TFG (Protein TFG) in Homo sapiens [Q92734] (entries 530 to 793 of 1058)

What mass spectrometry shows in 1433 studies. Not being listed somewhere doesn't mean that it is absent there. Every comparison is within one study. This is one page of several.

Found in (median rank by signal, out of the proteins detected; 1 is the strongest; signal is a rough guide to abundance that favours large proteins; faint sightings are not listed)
- HepaRG cells | rank 930 of 2200 (3 studies, 690 to 1300)
- lung airway cells | rank 760 of 1500 (1 study)
- AC16 cells (Homo sapiens with Severe acute respiratory syndrome coronavirus 2) | rank 1300 of 4400 (1 study)
- bronchial epithelial cells | rank 1200 of 3700 (3 studies, 610 to 1500)
- RKO cells | rank 1500 of 5600 (8 studies, middle half 1200 to 1900)
- Capan-2 cells | rank 980 of 2400 (3 studies, 900 to 2100)
- adipose-derived stem cells | rank 1100 of 3100 (1 study)
- SUP-T1 cells | rank 1000 of 2700 (2 studies, 800 to 1300)
- colorectal cancer organoids | rank 1600 of 6200 (3 studies, 390 to 3100)
- NCI-H660 cells | rank 1900 of 9500 (1 study)
- MM.1S cells | rank 1500 of 5600 (8 studies, middle half 1200 to 1700)
- Hs 766T cells | rank 980 of 2400 (2 studies, 980 to 990)
- GAMG cells | rank 1700 of 7000 (2 studies, 1600 to 1700)
- LP-1 cells | rank 1800 of 8100 (1 study)
- breast | rank 1300 of 4200 (4 studies, 800 to 1900)
- gastric tumor stroma | rank 790 of 1500 (1 study)
- DKFZ-BT66 cells | rank 1500 of 5700 (1 study)
- oral squamous cell carcinoma tissue | rank 830 of 1700 (1 study)
- dermal microvascular endothelial cells | rank 1700 of 6700 (2 studies, 1400 to 1900)
- dental pulp | rank 600 of 870 (1 study)
- medulloblastoma tumor | rank 1800 of 8300 (1 study)
- Caki-1 cells | rank 1100 of 2800 (2 studies, 790 to 1400)
- placental villi | rank 1200 of 3200 (1 study)
- adipocytes | rank 1200 of 3700 (2 studies, 1000 to 1500)
- SW480 cells | rank 1700 of 6700 (8 studies, middle half 1500 to 1800)
- right ventricle myocardium | rank 1000 of 2600 (1 study)
- bile | rank 920 of 2000 (2 studies, 840 to 1000)
- organotypic epidermis | rank 1700 of 6700 (1 study)
- UT-7 cells | rank 1600 of 5900 (1 study)
- interventricular septum | rank 1500 of 5400 (1 study)
- MKL-1 cells (Homo sapiens with Merkel cell polyomavirus) | rank 1300 of 3900 (1 study)
- BxPC-3 cells | rank 1200 of 3300 (3 studies, 760 to 1200)
- UM-UC-3 cells | rank 1300 of 4100 (2 studies, 660 to 2000)
- SK-N-SH cells (Homo sapiens with West Nile virus) | rank 1200 of 3200 (1 study)
- colon mucosa | rank 1300 of 3700 (4 studies, 1100 to 1300)
- thoracic aorta | rank 1700 of 6800 (1 study)
- CCRF-CEM cells | rank 1300 of 3600 (1 study)
- peripheral blood mononuclear cells | rank 1600 of 5900 (5 studies, 1400 to 3400)
- HPB-ALL cells | rank 1200 of 3200 (1 study)
- induced hepatocytes | rank 1600 of 5900 (1 study)
- pancreatic stroma | rank 950 of 2000 (1 study)
- bone marrow reticulocytes | rank 880 of 1700 (1 study)
- patient-derived tumoroids | rank 1700 of 6600 (1 study)
- monocyte-derived macrophages | rank 1600 of 5700 (7 studies, 910 to 3500)
- astrocytes (Homo sapiens with Human immunodeficiency virus 1 with Severe acute respiratory syndrome coronavirus 2) | rank 1600 of 5600 (1 study)
- WaGa cells (Homo sapiens with Merkel cell polyomavirus) | rank 1400 of 4200 (1 study)
- MM6 cells | rank 1600 of 5900 (1 study)
- oral squamous cell carcinoma | rank 1400 of 4600 (1 study)
- JeKo-1 cells | rank 1600 of 5500 (1 study)
- U937 cells | rank 1600 of 5400 (6 studies, 1200 to 2100)
- NCI-H292 cells | rank 960 of 2000 (1 study)
- PL-21 cells | rank 1600 of 5700 (1 study)
- Mono-Mac-6 cells | rank 1700 of 6000 (1 study)
- KG-1 cells | rank 1700 of 6000 (1 study)
- SK-N-SH cells (Homo sapiens with Japanese encephalitis virus) | rank 1200 of 3200 (1 study)
- placental villi (Homo sapiens with Zika virus) | rank 1200 of 3200 (1 study)
- iPSC-derived astrocytes | rank 1800 of 6800 (4 studies, 770 to 2900)
- myotubes | rank 1100 of 2500 (3 studies, 710 to 1200)
- SUIT-2 cells | rank 1000 of 2300 (2 studies, 990 to 1100)
- osteoblasts | rank 1800 of 7100 (1 study)
- SK-N-SH cells | rank 1200 of 3300 (1 study)
- 2102Ep cells | rank 1200 of 3200 (1 study)
- BT40 cells | rank 1500 of 4600 (1 study)
- medulla oblongata | rank 1200 of 2900 (1 study)
- BE(2)-C cells | rank 1600 of 5400 (2 studies, 1100 to 2100)
- stem cell-derived cardiomyocyte aggregates | rank 1400 of 4000 (1 study)
- PEER cells | rank 1300 of 3400 (1 study)
- HPNE cells | rank 1500 of 4900 (1 study)
- Huh7 cells (Homo sapiens with MERS coronavirus) | rank 1800 of 6900 (1 study)
- glioblastoma stem cells | rank 1300 of 3400 (1 study)
- honeycomb cyst airway | rank 1300 of 3500 (1 study)
- menstrual blood-derived mesenchymal stem cells | rank 790 of 1300 (1 study)
- left atrium | rank 1600 of 5300 (1 study)
- HSB-2 cells | rank 1300 of 3300 (1 study)
- exocrine pancreas parenchyma | rank 1100 of 2500 (1 study)
- esophagus | rank 1500 of 4600 (4 studies, 1000 to 1900)
- prostate tumor xenograft | rank 870 of 1500 (1 study)
- OE33 cells | rank 1700 of 5500 (1 study)
- pancreatic cancer cells | rank 1800 of 6300 (3 studies, 1700 to 4300)
- KG-1a cells | rank 1700 of 6000 (1 study)
- right atrial appendage | rank 1400 of 3900 (1 study)
- P12-ICHIKAWA cells | rank 1300 of 3300 (1 study)
- SK-HEP-1 cells | rank 1400 of 3600 (1 study)
- HFF-1 cells (Homo sapiens with Human betaherpesvirus 5) | rank 1600 of 5100 (1 study)
- KARPAS-45 cells | rank 1300 of 3400 (1 study)
- cortical neurons | rank 1100 of 2200 (1 study)
- A1847 cells | rank 1500 of 4400 (1 study)
- lymph node | rank 1000 of 2000 (1 study)
- outer annulus fibrosus | rank 890 of 1500 (1 study)
- heart | rank 1400 of 3500 (4 studies, 500 to 1600)
- SaOS-2 cells | rank 1700 of 5400 (2 studies, 1200 to 2200)
- valve interstitial cells | rank 2000 of 7600 (1 study)
- midbrain organoids | rank 1500 of 4400 (2 studies, 590 to 2500)
- ACH-3P cells | rank 1200 of 2600 (1 study)
- frontal cortex | rank 1400 of 3500 (6 studies, 670 to 2200)
- femoral artery | rank 1400 of 3600 (1 study)
- OCI-AML3 cells | rank 1500 of 4300 (3 studies, 1300 to 2100)
- SD-1 cells | rank 1800 of 5700 (1 study)
- myospheres | rank 1200 of 2500 (1 study)
- Burkitt lymphoma tumor | rank 1600 of 4900 (1 study)
- JJN-3 cells | rank 2200 of 8400 (1 study)
- SeAx cells | rank 1400 of 3500 (1 study)
- iPSC-derived cortical neurons | rank 1700 of 5500 (2 studies, 980 to 2500)
- lymphoblastoid cells | rank 1400 of 3600 (2 studies, 1200 to 1600)
- breast cell lines | rank 1100 of 2300 (1 study)
- OMM2.3 cells | rank 1400 of 3300 (1 study)
- leukemic stem/progenitor cells | rank 2100 of 7800 (1 study)
- KM12 cells | rank 1800 of 5500 (2 studies, 1700 to 1800)
- Ewing sarcoma xenograft tumors (Homo sapiens with Mus musculus) | rank 1800 of 5600 (1 study)
- right atrium | rank 1700 of 5200 (2 studies, 1600 to 1800)
- HMy2.C1R cells | rank 2100 of 7700 (1 study)
- heart left ventricle | rank 1600 of 4300 (4 studies, 870 to 2700)
- bile duct | rank 1300 of 2800 (2 studies, 520 to 2000)
- blood platelets | rank 1400 of 3200 (3 studies, 1300 to 1400)
- hippocampal graft (Homo sapiens with Mus musculus) | rank 2100 of 7600 (1 study)
- endothelial cells | rank 1600 of 4300 (1 study)
- glioblastoma primary cells | rank 1400 of 3200 (1 study)
- MO3.13 cells | rank 1400 of 3200 (1 study)
- SK-MEL-239 cells | rank 1700 of 4700 (1 study)
- Huh7 cells (Homo sapiens with SARS coronavirus) | rank 2000 of 6500 (1 study)
- CuFi-5 cells | rank 1500 of 3700 (1 study)
- MOLT-16 cells | rank 1400 of 3400 (1 study)
- CD34+ hematopoietic stem/progenitor cells | rank 2100 of 7000 (1 study)
- iPSC-derived neural cells | rank 2200 of 8300 (1 study)
- giant cell tumor of bone cells | rank 2100 of 7000 (1 study)
- OCI-AML2 cells | rank 1800 of 5200 (2 studies, 1400 to 2100)
- soleus muscle | rank 1500 of 3600 (1 study)
- memory T cells | rank 1800 of 5500 (1 study)
- SK-BR-3 cells | rank 1800 of 5600 (3 studies, 820 to 3600)
- terminal ileum | rank 960 of 1500 (1 study)
- SU-DIPGXIII cells | rank 1300 of 2600 (1 study)
- HMC3 cells | rank 2200 of 8100 (2 studies, 2100 to 2400)
- sperm | rank 1700 of 4500 (6 studies, 1100 to 1800)
- SIG-M5 cells | rank 1900 of 5800 (1 study)
- LNCaP-abl cells | rank 1100 of 1900 (1 study)
- dermal interstitial fluid | rank 900 of 1300 (1 study)
- ReN-derived astrocytes | rank 1200 of 2300 (1 study)
- THP-1 cells (Homo sapiens with Mycobacterium marinum) | rank 1400 of 3100 (1 study)
- internal thoracic artery endothelial cells | rank 1400 of 3000 (1 study)
- kidney cortex | rank 1700 of 4600 (2 studies, 1100 to 2400)
- epidermis | rank 1200 of 2300 (3 studies, 990 to 1500)
- amygdala | rank 1000 of 1700 (1 study)
- bladder cancer cell lines | rank 1800 of 4900 (1 study)
- SUM159PT cells | rank 1900 of 5600 (5 studies, 930 to 3300)
- infrarenal aorta | rank 1200 of 2300 (1 study)
- monocytes | rank 1400 of 3000 (3 studies, 1200 to 1900)
- SU.86.86 cells | rank 2300 of 7900 (1 study)
- U1 cells (Homo sapiens with Human immunodeficiency virus 1) | rank 2000 of 6400 (1 study)
- duodenum | rank 980 of 1500 (1 study)
- A549 cells (Homo sapiens with Human adenovirus C serotype 5) | rank 1900 of 5600 (1 study)
- prostate | rank 1300 of 2500 (3 studies, 540 to 1700)
- iPSC-derived macrophages | rank 1700 of 4500 (4 studies, 1200 to 2600)
- UPMM3 cells | rank 1500 of 3200 (1 study)
- TT cells | rank 2300 of 8100 (1 study)
- PeTa cells | rank 1600 of 3700 (1 study)
- SW480 and SW620 cells | rank 1600 of 3700 (1 study)
- iPSC-derived microglia | rank 1800 of 4800 (4 studies, 1000 to 3600)
- tumor-associated macrophages | rank 1800 of 4700 (2 studies, 1100 to 2500)
- distal colon | rank 1000 of 1600 (1 study)
- iPS cells | rank 1700 of 4300 (3 studies, 1400 to 1800)
- T cells | rank 1600 of 3700 (5 studies, 780 to 2200)
- metastatic pancreatic ductal adenocarcinoma tumor | rank 2200 of 7000 (1 study)
- hESC-derived organoids | rank 2200 of 7200 (1 study)
- placenta | rank 1100 of 1600 (3 studies, 590 to 1700)
- chronic lymphocytic leukemia cells | rank 1600 of 3800 (3 studies, 1400 to 2300)
- TIG-3 cells | rank 2200 of 6700 (1 study)
- PLB-985 cells | rank 2000 of 5900 (1 study)
- CA1 region of hippocampus | rank 1900 of 5300 (1 study)
- small airway | rank 1400 of 2600 (1 study)
- ChiPS4 cells | rank 1700 of 3900 (1 study)
- OVCAR-8 cells | rank 2100 of 6300 (2 studies, 1900 to 2300)
- epidermal keratinocytes | rank 1400 of 2600 (2 studies, 780 to 1900)
- MDA-MB-435 cells | rank 1200 of 2000 (1 study)
- NUGC-4 cells | rank 1300 of 2300 (1 study)
- circulating osteoprogenitor cells | rank 1500 of 2900 (1 study)
- colon submucosa/wall | rank 1500 of 3000 (1 study)
- glomerulus | rank 1200 of 1900 (3 studies, 1000 to 1700)
- H1792 cells | rank 1500 of 2900 (1 study)
- UPMM2 cells | rank 1500 of 3000 (1 study)
- B cells | rank 1900 of 4900 (2 studies, 740 to 3100)
- amniotic fluid cells | rank 1400 of 2700 (1 study)
- visceral adipose tissue | rank 1200 of 2000 (2 studies, 930 to 1600)
- carotid artery | rank 1300 of 2200 (1 study)
- CD8+ T cells | rank 1500 of 2800 (2 studies, 1200 to 1700)
- MKN45 cells | rank 1400 of 2400 (1 study)
- HK-2 cells | rank 1900 of 4600 (2 studies, 1200 to 2600)
- CD4+ CAR-T cells | rank 2000 of 5100 (1 study)
- K029A cells | rank 2300 of 6600 (1 study)
- MOLM-13 cells | rank 2000 of 4800 (4 studies, 1400 to 2300)
- Flp-In T-REx 293 cells | rank 2600 of 8300 (1 study)
- 92-1 cells | rank 1500 of 2900 (1 study)
- sensorimotor cortex | rank 1600 of 3200 (1 study)
- BEAS-2B cells | rank 1400 of 2500 (3 studies, 320 to 2200)
- epithelium overlying fibroblastic foci | rank 1400 of 2500 (1 study)
- osteosarcoma cells | rank 2400 of 7100 (1 study)
- SKM-1 cells | rank 2200 of 6000 (1 study)
- AML cells | rank 2200 of 6000 (3 studies, 1000 to 2800)
- LM2 cells | rank 2500 of 7400 (1 study)
- LN-18 cells | rank 1400 of 2300 (1 study)
- metastatic tumor | rank 1300 of 2100 (1 study)
- carotid atherosclerotic plaque | rank 1600 of 3000 (2 studies, 1100 to 2100)
- ascending colon | rank 1400 of 2300 (1 study)
- EOL-1 cells | rank 2200 of 5900 (1 study)
- proximal tubular epithelial cells | rank 2300 of 6400 (1 study)
- motor cortex | rank 1600 of 3000 (1 study)
- 3D bone model | rank 1700 of 3300 (1 study)
- CD4+CCR6+ T cells | rank 2100 of 5000 (1 study)
- CD4+ T cells | rank 2600 of 7700 (3 studies, 1500 to 3700)
- VL-17A cells | rank 2300 of 6100 (1 study)
- CD8+ T cell clones | rank 1600 of 2800 (1 study)
- iPSC-derived cardiac cells | rank 2500 of 6800 (1 study)
- OCI-Ly1 cells | rank 2700 of 7900 (1 study)
- OV81.2 cells | rank 2500 of 7200 (1 study)
- NB4 cells | rank 2100 of 4900 (2 studies, 1600 to 2600)
- middle temporal gyrus | rank 1700 of 3200 (1 study)
- CD3+ T cells | rank 1700 of 3100 (1 study)
- HFE145 cells | rank 1500 of 2400 (1 study)
- ME-1 cells | rank 2300 of 5800 (1 study)
- pelvis bone marrow | rank 2200 of 5500 (1 study)
- oocytes | rank 1300 of 1900 (1 study)
- low-density neutrophils | rank 1700 of 3100 (1 study)
- MOLT-4 cells | rank 2300 of 5600 (2 studies, 1400 to 3100)
- left atrial appendage | rank 1400 of 2200 (1 study)
- OCI-AML5 cells | rank 2300 of 5900 (1 study)
- naive T cells | rank 2200 of 5400 (1 study)
- C3A cells | rank 1800 of 3400 (1 study)
- cardiac microtissue | rank 1800 of 3300 (1 study)
- ML-2 cells | rank 2300 of 5800 (1 study)
- muscle-tendon tissue | rank 1700 of 3000 (1 study)
- peripheral blood AML blasts | rank 2300 of 5500 (1 study)
- iPSC-derived cardioids | rank 2100 of 4600 (1 study)
- blastocyst | rank 2400 of 5800 (1 study)
- temporal lobe | rank 1900 of 3800 (1 study)
- pleura | rank 2300 of 5500 (1 study)
- diffuse intrinsic pontine glioma cells | rank 1600 of 2600 (1 study)
- macrophages | rank 2000 of 3900 (1 study)
- KYSE-270 cells | rank 2900 of 8300 (1 study)
- 1411H cells | rank 1500 of 2100 (1 study)
- entorhinal cortex | rank 2200 of 4800 (1 study)
- CHLA-266 cells | rank 1700 of 2700 (1 study)
- NCI-H1568 cells | rank 2700 of 7200 (1 study)
- RC-K8 cells | rank 2900 of 7800 (1 study)
- HSC-6 cells | rank 1800 of 3200 (1 study)
- MFM223 and MDA-MB-231 cells | rank 2700 of 6900 (1 study)
- sonicate fluid | rank 1700 of 2700 (1 study)
- skeletal muscle | rank 2000 of 3700 (6 studies, 1500 to 3200)
- PEO1 cells | rank 2700 of 6300 (1 study)
- TEX cells | rank 2800 of 6800 (1 study)
- CD8+ CAR-T cells | rank 2700 of 6400 (1 study)
- AML blasts | rank 2600 of 5800 (2 studies, 2400 to 2800)
- peripheral blood leukemia cells | rank 2600 of 5600 (3 studies, 2300 to 2600)
- Tig120 fibroblasts | rank 2000 of 3500 (1 study)
- brainstem organoids | rank 1900 of 3000 (1 study)
- HL-60 cells | rank 2600 of 5500 (4 studies, 1200 to 3000)
- conventional CD4+ T cells | rank 1900 of 3000 (1 study)
- blood neutrophils | rank 2200 of 4000 (6 studies, 1400 to 2600)
- regulatory T cells | rank 2000 of 3100 (1 study)
- imBMEP-A cells | rank 2100 of 3500 (1 study)
- acute myeloid leukemia cells | rank 2400 of 4300 (1 study)
- lung microvascular endothelial cells | rank 2500 of 4600 (1 study)
- neutrophils | rank 2000 of 3100 (4 studies, 1700 to 2500)
- CD34+ bone marrow cells | rank 2400 of 4100 (1 study)
- HFF cells infected with parasites (Toxoplasma gondii with Homo sapiens) | rank 2400 of 4000 (1 study)
- T2 cells | rank 2600 of 4700 (1 study)